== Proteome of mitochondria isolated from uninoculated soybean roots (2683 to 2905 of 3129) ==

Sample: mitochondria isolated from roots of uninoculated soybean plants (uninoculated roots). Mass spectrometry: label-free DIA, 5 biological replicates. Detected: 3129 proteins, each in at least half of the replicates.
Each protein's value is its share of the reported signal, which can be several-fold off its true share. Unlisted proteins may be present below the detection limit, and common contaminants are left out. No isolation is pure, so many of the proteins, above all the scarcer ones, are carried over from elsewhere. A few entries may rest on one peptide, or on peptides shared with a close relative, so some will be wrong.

rank	symbol	accession	name	matched_species	amount (ppm)	found_in	known_location
2683	ASE1	Q9SI61	Amidophosphoribosyltransferase 1, chloroplastic	Arabidopsis thaliana	7.2	5/5	plastid and chloroplast
2684	PP2C64	Q5PNS9	Probable protein phosphatase 2C 64	Arabidopsis thaliana	7.2	4/5	
2685	ICR3	Q9LSS5	Interactor of constitutive active ROPs 3	Arabidopsis thaliana	7.2	5/5	
2686	PEP	Q9SZH4	RNA-binding KH domain-containing protein PEPPER	Arabidopsis thaliana	7.2	5/5	nucleus
2687	HEMC	Q43082	Porphobilinogen deaminase, chloroplastic	Pisum sativum	7.2	5/5	plastid and chloroplast
2688	CCAMK	A0AAR7	Calcium and calcium/calmodulin-dependent serine/threonine-protein kinase	Lotus japonicus	7.2	4/5	nucleus
2689	APUM2	Q9ZW06	Pumilio homolog 2	Arabidopsis thaliana	7.1	5/5	cytoplasm
2690	SWA1	O82266	Protein SLOW WALKER 1	Arabidopsis thaliana	7.1	5/5	nucleus and nucleolus
2691	ARF	O48920	ADP-ribosylation factor	Vigna unguiculata	7.1	5/5	Golgi
2692	RABD2A	P28188	Ras-related protein RABD2a	Arabidopsis thaliana	7.1	4/5	Golgi
2693	VSPA	P15490	Stem 28 kDa glycoprotein	Glycine max	7.1	4/5	
2694	FMO1	Q9LMA1	Probable flavin-containing monooxygenase 1	Arabidopsis thaliana	7.1	5/5	
2695	RFC3	Q6YZ54	Replication factor C subunit 3	Oryza sativa	7.1	5/5	nucleus
2696	PARN	Q9LG26	Poly(A)-specific ribonuclease PARN	Arabidopsis thaliana	7.1	5/5	nucleus and cytoplasm
2697	ALKBH2	Q9SIE0	DNA oxidative demethylase ALKBH2	Arabidopsis thaliana	7.1	5/5	nucleus
2698	Os01g0270100	Q0JNR2	Cysteine proteinase inhibitor 12	Oryza sativa	7.1	5/5	secreted
2699	RGA1	Q7XA42	Putative disease resistance protein RGA1	Solanum bulbocastanum	7.1	4/5	
2700	GMD1	Q9SNY3	GDP-mannose 4,6 dehydratase 1	Arabidopsis thaliana	7.1	4/5	
2701	At5g08310	P0C8Q6	Putative pentatricopeptide repeat-containing protein At5g08310, mitochondrial	Arabidopsis thaliana	7	5/5	mitochondrion
2702	PHOX1	F4IRM4	Protein PHOX1	Arabidopsis thaliana	7	5/5	cytoplasmic vesicle membrane
2703	DDB1	Q6QNU4	DNA damage-binding protein 1	Solanum lycopersicum	7	5/5	nucleus
2704	LCKB2	O82359	Sphingoid long-chain bases kinase 2, mitochondrial	Arabidopsis thaliana	7	4/5	mitochondrion
2705	PDIL5-1	Q8GYD1	Protein disulfide-isomerase 5-1	Arabidopsis thaliana	7	5/5	
2706	PTEN2A	Q9LT75	Phosphatidylinositol 3,4,5-trisphosphate 3-phosphatase and protein-tyrosine-phosphatase PTEN2A	Arabidopsis thaliana	7	5/5	
2707	TS1	Q9S7B5	Threonine synthase 1, chloroplastic	Arabidopsis thaliana	6.9	4/5	plastid and chloroplast
2708	AAE7	Q8VZF1	Acetate/butyrate--CoA ligase AAE7, peroxisomal	Arabidopsis thaliana	6.9	5/5	peroxisome
2709	CSN4	Q8L5U0	COP9 signalosome complex subunit 4	Arabidopsis thaliana	6.9	4/5	cytoplasm and nucleus
2710	At4g10955	Q680C0	GDSL esterase/lipase At4g10955	Arabidopsis thaliana	6.9	5/5	
2711	At1g53430	C0LGG8	Probable LRR receptor-like serine/threonine-protein kinase At1g53430	Arabidopsis thaliana	6.9	5/5	membrane
2712	Os07g0301200	Q6YS30	DEAD-box ATP-dependent RNA helicase 5	Oryza sativa	6.9	5/5	nucleus and nucleolus
2713	BIG5	F4IXW2	Brefeldin A-inhibited guanine nucleotide-exchange protein 5	Arabidopsis thaliana	6.9	5/5	cytoplasm and cytosol
2714	RGG2	A2X0N9	Guanine nucleotide-binding protein subunit gamma 2	Oryza sativa	6.9	4/5	cell membrane
2715	At3g01520	Q8LGG8	Universal stress protein A-like protein	Arabidopsis thaliana	6.9	5/5	
2716	PAT24	Q52T38	Protein S-acyltransferase 24	Arabidopsis thaliana	6.9	5/5	Golgi and cytoplasmic vesicle membrane
2717	At3g48440	Q9STM4	Zinc finger CCCH domain-containing protein 43	Arabidopsis thaliana	6.9	4/5	nucleus
2718	NFS2	Q93WX6	Cysteine desulfurase 1, chloroplastic	Arabidopsis thaliana	6.8	5/5	plastid and chloroplast
2719	NET1A	Q9LUI2	Protein NETWORKED 1A	Arabidopsis thaliana	6.8	5/5	cytoplasm and cytoskeleton
2720	ECHIA	Q6NL24	Probable enoyl-CoA hydratase 1, peroxisomal	Arabidopsis thaliana	6.8	5/5	peroxisome
2721	RPOT1-TOM	Q8L6J5	DNA-directed RNA polymerase 1B, mitochondrial	Nicotiana tabacum	6.8	5/5	mitochondrion
2722	NAP1	Q5S2C4	Protein NAP1	Arabidopsis thaliana	6.8	4/5	
2723	AP3BA	Q9M2T1	AP3-complex subunit beta-A	Arabidopsis thaliana	6.8	4/5	cytoplasm and Golgi
2724	QUA3	Q93W95	Probable pectin methyltransferase QUA3	Arabidopsis thaliana	6.8	5/5	Golgi
2725	Os04g0679100	Q7XKE9	Clathrin light chain 1	Oryza sativa	6.8	5/5	cytoplasmic vesicle membrane and membrane
2726	SKS1	Q8VXX5	Monocopper oxidase-like protein SKS1	Arabidopsis thaliana	6.8	5/5	cell membrane
2727	PAB2	P42731	Polyadenylate-binding protein 2	Arabidopsis thaliana	6.8	5/5	cytoplasm and nucleus
2728	MAN6	Q9LZV3	Mannan endo-1,4-beta-mannosidase 6	Arabidopsis thaliana	6.8	5/5	secreted
2729	FPGS1	F4K2A1	Folylpolyglutamate synthase	Arabidopsis thaliana	6.8	5/5	plastid and chloroplast
2730	PUX10	Q9M0N1	Plant UBX domain-containing protein 10	Arabidopsis thaliana	6.8	4/5	
2731	HMA1	Q9M3H5	Probable cadmium/zinc-transporting ATPase HMA1, chloroplastic	Arabidopsis thaliana	6.7	5/5	plastid and chloroplast
2732	PAL2	Q9SMK9	Phenylalanine ammonia-lyase 2	Cicer arietinum	6.7	4/5	cytoplasm
2733	CALS7	Q9SHJ3	Callose synthase 7	Arabidopsis thaliana	6.7	4/5	cell membrane
2734	At5g61750	Q9FLT3	Germin-like protein subfamily 3 member 4	Arabidopsis thaliana	6.7	4/5	secreted and extracellular space
2735	ARAD1	Q6DBG8	Probable arabinosyltransferase ARAD1	Arabidopsis thaliana	6.7	4/5	Golgi
2736	SP1	Q8L7N4	E3 ubiquitin-protein ligase SP1	Arabidopsis thaliana	6.7	5/5	plastid and chloroplast
2737	PRMT16	Q944R7	Protein arginine N-methyltransferase 1.6	Arabidopsis thaliana	6.6	3/5	
2738	AN	O23702	C-terminal binding protein AN	Arabidopsis thaliana	6.6	5/5	cytoplasm and Golgi
2739	EPR1	Q9ZQI0	Proline-rich extensin-like protein EPR1	Arabidopsis thaliana	6.6	5/5	secreted and primary cell wall
2740	CIPK23	Q93VD3	CBL-interacting serine/threonine-protein kinase 23	Arabidopsis thaliana	6.6	4/5	cell membrane
2741	AOX4	Q56X52	Ubiquinol oxidase 4, chloroplastic/chromoplastic	Arabidopsis thaliana	6.6	5/5	plastid and chloroplast
2742	TMN5	F4HW17	Transmembrane 9 superfamily member 5	Arabidopsis thaliana	6.6	5/5	endosome membrane and Golgi
2743	O65780	O65780	UDP-glucose 4-epimerase GEPI42	Cyamopsis tetragonoloba	6.6	5/5	
2744	MBD10	Q9XI36	Methyl-CpG-binding domain-containing protein 10	Arabidopsis thaliana	6.6	4/5	nucleus
2745	EHD2	B3LF48	EH domain-containing protein 2	Arabidopsis thaliana	6.6	5/5	endosome membrane and cell membrane
2746	SIP2-1	Q9M1K3	Probable aquaporin SIP2-1	Arabidopsis thaliana	6.6	4/5	endoplasmic reticulum
2747	SPL2	Q9SYH3	E3 ubiquitin-protein ligase SPL2	Arabidopsis thaliana	6.6	5/5	plastid and chloroplast
2748	CID11	Q9LPI5	Polyadenylate-binding protein-interacting protein 11	Arabidopsis thaliana	6.6	5/5	nucleus
2749	At3g47200	Q9SD53	UPF0481 protein At3g47200	Arabidopsis thaliana	6.6	4/5	membrane
2750	FTSHI2	A8MPR5	Probable inactive ATP-dependent zinc metalloprotease FTSHI 2, chloroplastic	Arabidopsis thaliana	6.6	5/5	plastid and chloroplast
2751	GPA1	P49084	Guanine nucleotide-binding protein alpha-1 subunit	Glycine max	6.5	5/5	
2752	RBOHA	Q948U0	Respiratory burst oxidase homolog protein A	Solanum tuberosum	6.5	4/5	cell membrane
2753	RAB11C	Q40193	Ras-related protein Rab11C	Lotus japonicus	6.5	5/5	cell membrane
2754	PCMP-H12	Q9LN01	Pentatricopeptide repeat-containing protein At1g08070, chloroplastic	Arabidopsis thaliana	6.5	5/5	plastid and chloroplast
2755	PCMP-E90	Q9FWA6	Pentatricopeptide repeat-containing protein At3g02330, mitochondrial	Arabidopsis thaliana	6.5	3/5	mitochondrion
2756	WEX	Q84LH3	3'-5' exonuclease	Arabidopsis thaliana	6.5	4/5	nucleus
2757	PCMP-H87	Q9LIQ7	Pentatricopeptide repeat-containing protein At3g24000, mitochondrial	Arabidopsis thaliana	6.4	5/5	mitochondrion
2758	PKL	Q9S775	CHD3-type chromatin-remodeling factor PICKLE	Arabidopsis thaliana	6.4	5/5	nucleus
2759	FUT11	Q9LJK1	Glycoprotein 3-alpha-L-fucosyltransferase A	Arabidopsis thaliana	6.4	5/5	Golgi
2760	CPK16	Q7XJR9	Calcium-dependent protein kinase 16	Arabidopsis thaliana	6.4	3/5	cell membrane and nucleus
2761	ABCC12	Q9C8H0	ABC transporter C family member 12	Arabidopsis thaliana	6.4	5/5	membrane
2762	AARE	Q84LM4	Acylamino-acid-releasing enzyme	Arabidopsis thaliana	6.4	4/5	cytoplasm and nucleus
2763	ABP19A	Q9ZRA4	Auxin-binding protein ABP19a	Prunus persica	6.4	4/5	secreted and extracellular space
2764	ycf45	P51281	Uncharacterized protein ycf45	Porphyra purpurea	6.3	5/5	plastid and chloroplast
2765	PETH	P10933	Ferredoxin--NADP reductase, leaf isozyme, chloroplastic	Pisum sativum	6.3	4/5	plastid and chloroplast
2766	EXO70A1	Q9LZD3	Exocyst complex component EXO70A1	Arabidopsis thaliana	6.3	4/5	cytoplasm and cytosol
2767	EXL1	Q9C6E4	Protein EXORDIUM-like 1	Arabidopsis thaliana	6.3	3/5	secreted and extracellular space
2768	NFP	Q0GXS4	Serine/threonine receptor-like kinase NFP	Medicago truncatula	6.3	5/5	cell membrane and vacuole
2769	ERDJ3B	B9FHF3	DnaJ protein ERDJ3B	Oryza sativa	6.3	5/5	endoplasmic reticulum
2770	CNGC1	O65717	Cyclic nucleotide-gated ion channel 1	Arabidopsis thaliana	6.3	4/5	cell membrane
2771	VATG	Q9SP55	V-type proton ATPase subunit G	Citrus limon	6.3	5/5	
2772	AAP19-2	O23685	AP-1 complex subunit sigma-2	Arabidopsis thaliana	6.2	5/5	Golgi and cytoplasmic vesicle
2773	At4g34480	Q9M069	Glucan endo-1,3-beta-glucosidase 7	Arabidopsis thaliana	6.2	3/5	secreted and cell wall
2774	BXL2	Q94KD8	Probable beta-D-xylosidase 2	Arabidopsis thaliana	6.2	3/5	secreted and extracellular space
2775	PSBS	Q02060	Photosystem II 22 kDa protein, chloroplastic	Spinacia oleracea	6.2	3/5	plastid and chloroplast
2776	SEC5A	Q8S3U9	Exocyst complex component SEC5A	Arabidopsis thaliana	6.2	5/5	cytoplasm and cytosol
2777	AGO2	Q9SHF3	Protein argonaute 2	Arabidopsis thaliana	6.2	4/5	
2778	VLN1	O81643	Villin-1	Arabidopsis thaliana	6.1	5/5	cytoplasm and cytoskeleton
2779	At5g14170	Q9FMT4	SWI/SNF complex component SNF12 homolog	Arabidopsis thaliana	6.1	4/5	nucleus
2780	NRT2.5	Q9LPV5	High affinity nitrate transporter 2.5	Arabidopsis thaliana	6.1	4/5	cell membrane
2781	CSP3	Q94C69	Cold shock domain-containing protein 3	Arabidopsis thaliana	6.1	5/5	nucleus and cytoplasm
2782	LPEAT1	Q8L7R3	Lysophospholipid acyltransferase LPEAT1	Arabidopsis thaliana	6.1	5/5	endoplasmic reticulum
2783	SEH1	Q93VR9	Protein SEH1	Arabidopsis thaliana	6.1	5/5	nucleus and cytoplasm
2784	At4g14360	Q93YV7	Probable methyltransferase PMT3	Arabidopsis thaliana	6.1	5/5	Golgi
2785	ERG	O82653	GTP-binding protein ERG	Arabidopsis thaliana	6.1	5/5	
2786	COPZ2	Q6Z844	Coatomer subunit zeta-2	Oryza sativa	6.1	5/5	cytoplasm and Golgi
2787	PCMP-H76	Q9SN85	Pentatricopeptide repeat-containing protein At3g47530	Arabidopsis thaliana	6	5/5	
2788	GRIK2	Q5HZ38	Serine/threonine-protein kinase GRIK2	Arabidopsis thaliana	6	5/5	
2789	C6TAY1	C6TAY1	Flavonoid 4'-O-methyltransferase	Glycine max	6	5/5	
2790	GXM1	Q6NMK1	Glucuronoxylan 4-O-methyltransferase 1	Arabidopsis thaliana	6	5/5	Golgi
2791	UPL3	Q6WWW4	E3 ubiquitin-protein ligase UPL3	Arabidopsis thaliana	6	5/5	
2792	RPL7B	P60040	Large ribosomal subunit protein uL30y	Arabidopsis thaliana	6	3/5	
2793	NSN1	Q9M8Z5	Guanine nucleotide-binding protein-like NSN1	Arabidopsis thaliana	6	5/5	nucleus and nucleolus
2794	SBH1	Q8VYI1	Sphinganine C4-monooxygenase 1	Arabidopsis thaliana	6	5/5	endoplasmic reticulum
2795	ERS1	Q38846	Ethylene response sensor 1	Arabidopsis thaliana	6	5/5	endoplasmic reticulum
2796	RD21B	Q9FMH8	Probable cysteine protease RD21B	Arabidopsis thaliana	6	4/5	
2797	OEP164	Q9LZH8	Outer envelope pore protein 16-4, chloroplastic	Arabidopsis thaliana	6	5/5	plastid and chloroplast
2798	At5g64970	Q9LV81	Probable mitochondrial adenine nucleotide transporter BTL3	Arabidopsis thaliana	6	5/5	mitochondrion
2799	UGD4	Q2QS14	UDP-glucose 6-dehydrogenase 4	Oryza sativa	5.9	5/5	
2800	CBSX6	Q8GZA4	CBS domain-containing protein CBSX6	Arabidopsis thaliana	5.9	5/5	vacuole
2801	At3g01820	Q8L7W7	Probable adenylate kinase 7, mitochondrial	Arabidopsis thaliana	5.9	5/5	mitochondrion
2802	PYR4	O04904	Dihydroorotase, mitochondrial	Arabidopsis thaliana	5.9	5/5	mitochondrion
2803	SNF4	Q944A6	Sucrose nonfermenting 4-like protein	Arabidopsis thaliana	5.9	5/5	nucleus and cytoplasm
2804	HHT1	Q94CD1	Omega-hydroxypalmitate O-feruloyl transferase	Arabidopsis thaliana	5.9	4/5	
2805	GC4	Q8VYU6	Golgin candidate 4	Arabidopsis thaliana	5.9	5/5	Golgi
2806	SMO2-2	Q8VWZ8	Methylsterol monooxygenase 2-2	Arabidopsis thaliana	5.9	5/5	endoplasmic reticulum
2807	P48981	P48981	Beta-galactosidase	Malus domestica	5.9	4/5	secreted and extracellular space
2808	VPS51	Q0WQ75	Vacuolar protein sorting-associated protein 51 homolog	Arabidopsis thaliana	5.9	4/5	Golgi and recycling endosome
2809	At1g03100	Q9SA60	Pentatricopeptide repeat-containing protein At1g03100, mitochondrial	Arabidopsis thaliana	5.8	4/5	mitochondrion
2810	OXP1	Q9FIZ7	5-oxoprolinase 1	Arabidopsis thaliana	5.8	3/5	cytoplasm
2811	At1g66430	Q9C524	Probable fructokinase-6, chloroplastic	Arabidopsis thaliana	5.8	5/5	plastid and chloroplast
2812	DJ1B	Q9MAH3	Protein DJ-1 homolog B	Arabidopsis thaliana	5.8	4/5	plastid and chloroplast
2813	PCMP-H60	Q9ZUW3	Pentatricopeptide repeat-containing protein At2g27610	Arabidopsis thaliana	5.8	4/5	
2814	HSP70-4	Q9LHA8	Heat shock 70 kDa protein 4	Arabidopsis thaliana	5.8	5/5	cytoplasm and cytosol
2815	P93397	P93397	Guanine nucleotide-binding protein subunit beta-1	Nicotiana tabacum	5.8	4/5	
2816	RFS1	Q84VX0	Probable galactinol--sucrose galactosyltransferase 1	Arabidopsis thaliana	5.8	5/5	
2817	ELC	Q9LHG8	Protein ELC	Arabidopsis thaliana	5.8	3/5	early endosome and late endosome
2818	At4g27595	F4JJP1	WEB family protein At4g27595, chloroplastic	Arabidopsis thaliana	5.8	3/5	plastid and chloroplast
2819	PMM	Q1W376	Phosphomannomutase	Glycine max	5.7	3/5	cytoplasm
2820	OSCA1.8	Q9FVQ5	Hyperosmolality-gated Ca2+ permeable channel 1.8	Arabidopsis thaliana	5.7	4/5	Golgi and cell membrane
2821	CKL6	Q8LPJ1	Casein kinase 1-like protein 6	Arabidopsis thaliana	5.7	5/5	cytoplasm and cell junction
2822	AFC2	P51567	Serine/threonine-protein kinase AFC2	Arabidopsis thaliana	5.7	4/5	
2823	At3g12180	Q9C7D7	Protein cornichon homolog 1	Arabidopsis thaliana	5.7	5/5	membrane
2824	ERD7	O48832	Protein EARLY-RESPONSIVE TO DEHYDRATION 7, chloroplastic	Arabidopsis thaliana	5.7	5/5	plastid and chloroplast
2825	XXT5	Q9CA75	Probable xyloglucan 6-xylosyltransferase 5	Arabidopsis thaliana	5.7	5/5	Golgi
2826	TRX2	Q38879	Thioredoxin H2	Arabidopsis thaliana	5.7	5/5	cytoplasm and mitochondrion
2827	LKHA4	Q84TA3	Leucine aminopeptidase	Oryza sativa	5.7	5/5	cytoplasm
2828	EIF4G	Q76E23	Eukaryotic translation initiation factor 4G	Arabidopsis thaliana	5.7	4/5	
2829	HACL	Q9LF46	2-hydroxyacyl-CoA lyase	Arabidopsis thaliana	5.7	5/5	
2830	FTSH2	O80860	ATP-dependent zinc metalloprotease FTSH 2, chloroplastic	Arabidopsis thaliana	5.7	5/5	plastid and chloroplast
2831	GDCSH	Q39732	Glycine cleavage system H protein, mitochondrial	Flaveria anomala	5.6	5/5	mitochondrion
2832	At2g20050/At2g20040	Q9SL76	Protein phosphatase 2C and cyclic nucleotide-binding/kinase domain-containing protein	Arabidopsis thaliana	5.6	4/5	
2833	VAMP722	P47192	Vesicle-associated membrane protein 722	Arabidopsis thaliana	5.6	5/5	cell membrane and early endosome membrane
2834	AXS2	Q9SGE0	UDP-D-apiose/UDP-D-xylose synthase 2	Arabidopsis thaliana	5.6	4/5	cytoplasm
2835	ABC1K1	Q8RWG1	Protein ACTIVITY OF BC1 COMPLEX KINASE 1, chloroplastic	Arabidopsis thaliana	5.6	5/5	plastid and chloroplast
2836	VPS28-2	Q9S9T7	Vacuolar protein sorting-associated protein 28 homolog 2	Arabidopsis thaliana	5.6	4/5	endosome
2837	ML2	Q6ZI17	Protein MEI2-like 2	Oryza sativa	5.6	3/5	
2838	PCMP-E50	Q9ZUT4	Pentatricopeptide repeat-containing protein At2g37320	Arabidopsis thaliana	5.6	4/5	
2839	At4g20740	Q9SVH3	Pentatricopeptide repeat-containing protein At4g20740	Arabidopsis thaliana	5.6	4/5	
2840	impdh	Q84XA3	Inosine-5'-monophosphate dehydrogenase	Vigna unguiculata	5.6	4/5	cytoplasm
2841	At3g45310	Q8RWQ9	Thiol protease aleurain-like	Arabidopsis thaliana	5.6	4/5	vacuole
2842	AVPL2	Q9FWR2	Pyrophosphate-energized membrane proton pump 3	Arabidopsis thaliana	5.6	5/5	Golgi
2843	ABCG7	Q9ZU35	ABC transporter G family member 7	Arabidopsis thaliana	5.6	3/5	membrane
2844	MOS1	Q9SB63	Protein MODIFIER OF SNC1 1	Arabidopsis thaliana	5.5	5/5	
2845	At3g26560	Q38953	Probable pre-mRNA-splicing factor ATP-dependent RNA helicase DEAH5	Arabidopsis thaliana	5.5	5/5	nucleus
2846	ALDH3I1	Q8W033	Aldehyde dehydrogenase family 3 member I1, chloroplastic	Arabidopsis thaliana	5.5	3/5	plastid and chloroplast
2847	At5g24840	Q8GXB7	tRNA (guanine-N(7)-)-methyltransferase	Arabidopsis thaliana	5.5	5/5	nucleus
2848	A9X7L0	A9X7L0	Anthranilate N-methyltransferase	Ruta graveolens	5.5	5/5	
2849	SPHK1	Q8L7L1	Sphingosine kinase 1	Arabidopsis thaliana	5.5	5/5	vacuole
2850	CAR4	Q9LVH4	Protein C2-DOMAIN ABA-RELATED 4	Arabidopsis thaliana	5.5	5/5	cell membrane and nucleus
2851	MSH1	Q84LK0	DNA mismatch repair protein MSH1, mitochondrial	Arabidopsis thaliana	5.5	4/5	mitochondrion and plastid
2852	ABCB26	Q8RY46	ABC transporter B family member 26, chloroplastic	Arabidopsis thaliana	5.5	5/5	plastid and chloroplast
2853	VPS52	Q94KD3	Vacuolar protein sorting-associated protein 52 A	Arabidopsis thaliana	5.5	5/5	Golgi and endosome membrane
2854	At1g62670	Q9SXD1	Pentatricopeptide repeat-containing protein At1g62670, mitochondrial	Arabidopsis thaliana	5.4	3/5	mitochondrion
2855	NAA25	F4KEY9	N-terminal acetyltransferase B complex auxiliary subunit NAA25	Arabidopsis thaliana	5.4	4/5	cytoplasm
2856	ERD2	Q9ZTN2	ER lumen protein-retaining receptor	Petunia hybrida	5.4	5/5	endoplasmic reticulum
2857	At1g75680	Q8LCP6	Endoglucanase 10	Arabidopsis thaliana	5.4	5/5	secreted
2858	LARP6B	O80567	La-related protein 6B	Arabidopsis thaliana	5.4	4/5	nucleus
2859	RPL11	Q9MAP3	Large ribosomal subunit protein uL11c	Arabidopsis thaliana	5.4	5/5	plastid and chloroplast
2860	PFK5	Q8VYN6	ATP-dependent 6-phosphofructokinase 5, chloroplastic	Arabidopsis thaliana	5.4	4/5	plastid and chloroplast
2861	PUMP3	Q9XI74	Mitochondrial uncoupling protein 3	Arabidopsis thaliana	5.4	4/5	mitochondrion
2862	P08453	P08453	Gamma-gliadin	Triticum aestivum	5.4	3/5	
2863	PANC	O24035	Pantoate--beta-alanine ligase	Lotus japonicus	5.4	4/5	cytoplasm
2864	RBK1	Q8H1D6	Receptor-like cytosolic serine/threonine-protein kinase RBK1	Arabidopsis thaliana	5.4	3/5	cytoplasm and endomembrane system
2865	RPS10	P51428	Small ribosomal subunit protein uS10m	Pisum sativum	5.3	3/5	mitochondrion
2866	Q39547	Q39547	Cucumisin	Cucumis melo	5.3	4/5	secreted
2867	HSF8	P41153	Heat shock factor protein HSF8	Solanum peruvianum	5.3	4/5	nucleus
2868	POT4	Q9LD18	Potassium transporter 4	Arabidopsis thaliana	5.3	5/5	cell membrane
2869	At2g35920	F4ILR7	DExH-box ATP-dependent RNA helicase DExH1	Arabidopsis thaliana	5.3	5/5	
2870	CHR17	F4JY24	ISWI chromatin-remodeling complex ATPase CHR17	Arabidopsis thaliana	5.3	4/5	nucleus
2871	PCMP-H32	Q9LW63	Putative pentatricopeptide repeat-containing protein At3g23330	Arabidopsis thaliana	5.3	4/5	
2872	C6T1K6	C6T1K6	Casparian strip membrane protein 3	Glycine max	5.3	5/5	cell membrane
2873	At2g24230	C0LGK9	Probable LRR receptor-like serine/threonine-protein kinase At2g24230	Arabidopsis thaliana	5.3	3/5	membrane
2874	VIT_05s0020g02800	F6HDM2	ATP-dependent (S)-NAD(P)H-hydrate dehydratase	Vitis vinifera	5.2	5/5	
2875	UBP6	Q949Y0	Ubiquitin carboxyl-terminal hydrolase 6	Arabidopsis thaliana	5.2	5/5	
2876	BCHC2	F4IG73	BEACH domain-containing protein C2	Arabidopsis thaliana	5.2	4/5	
2877	HLB1	Q9FHY8	Protein HLB1	Arabidopsis thaliana	5.2	3/5	cytoplasm and endomembrane system
2878	A3	Q41706	Probable ureide permease A3	Vigna unguiculata	5.2	5/5	membrane
2879	ME1	P12628	NADP-dependent malic enzyme	Phaseolus vulgaris	5.1	5/5	cytoplasm
2880	BGLU18	Q7XSK0	Beta-glucosidase 18	Oryza sativa	5.1	5/5	
2881	IRE1A	Q9C5S2	Serine/threonine-protein kinase/endoribonuclease IRE1a	Arabidopsis thaliana	5.1	3/5	endoplasmic reticulum
2882	KO	Q93ZB2	Ent-kaurene oxidase, chloroplastic	Arabidopsis thaliana	5.1	5/5	plastid and chloroplast
2883	4CL2	O24146	4-coumarate--CoA ligase 2	Nicotiana tabacum	5.1	3/5	
2884	LECRKS2	O48837	Receptor like protein kinase S.2	Arabidopsis thaliana	5	5/5	
2885	RKF3	P93050	Probable LRR receptor-like serine/threonine-protein kinase RKF3	Arabidopsis thaliana	5	5/5	cell membrane
2886	RH42	Q8H0U8	DEAD-box ATP-dependent RNA helicase 42	Arabidopsis thaliana	5	5/5	nucleus
2887	HT1	Q2MHE4	Serine/threonine/tyrosine-protein kinase HT1	Arabidopsis thaliana	5	4/5	cell membrane
2888	GmSGT2	D4Q9Z4	Soyasapogenol B glucuronide galactosyltransferase	Glycine max	4.9	4/5	
2889	MNS4	Q9FG93	Alpha-mannosidase I MNS4	Arabidopsis thaliana	4.9	4/5	endoplasmic reticulum
2890	SIP1-2	Q9ATM2	Aquaporin SIP1-2	Zea mays	4.9	4/5	membrane
2891	P49310	P49310	Glycine-rich RNA-binding protein GRP1A	Sinapis alba	4.9	5/5	nucleus
2892	NRT2.4	Q9FJH8	High affinity nitrate transporter 2.4	Arabidopsis thaliana	4.9	3/5	membrane
2893	CALS2	Q9SL03	Callose synthase 2	Arabidopsis thaliana	4.9	5/5	cell membrane
2894	Os07g0555200	B9FXV5	Eukaryotic translation initiation factor 4G	Oryza sativa	4.9	5/5	
2895	DRT101	P57750	Phosphoacetylglucosamine mutase	Arabidopsis thaliana	4.9	3/5	
2896	KIN5D	Q9LZU5	Kinesin-like protein KIN-5D	Arabidopsis thaliana	4.9	3/5	cytoplasm and cytoskeleton
2897	At5g24010	Q9FLW0	Probable receptor-like protein kinase At5g24010	Arabidopsis thaliana	4.8	4/5	membrane
2898	PRA1F2	Q9C889	PRA1 family protein F2	Arabidopsis thaliana	4.8	3/5	endosome membrane and vacuole
2899	At5g18500	Q8LEB6	Probable receptor-like protein kinase At5g18500	Arabidopsis thaliana	4.8	4/5	cell membrane
2900	At3g17430	Q9LRP2	Probable sugar phosphate/phosphate translocator At3g17430	Arabidopsis thaliana	4.8	5/5	membrane
2901	SAC3	Q7XZU2	Phosphoinositide phosphatase SAC3	Arabidopsis thaliana	4.8	4/5	vacuole
2902	WIP2	Q9FH18	WPP domain-interacting protein 2	Arabidopsis thaliana	4.8	4/5	nucleus
2903	CYPRO4	P40781	Protein CYPRO4	Cynara cardunculus	4.8	5/5	
2904	ABCF4	Q9M1H3	ABC transporter F family member 4	Arabidopsis thaliana	4.8	5/5	
2905	PEX16	Q8S8S1	Peroxisome biogenesis protein 16	Arabidopsis thaliana	4.8	5/5	peroxisome and endoplasmic reticulum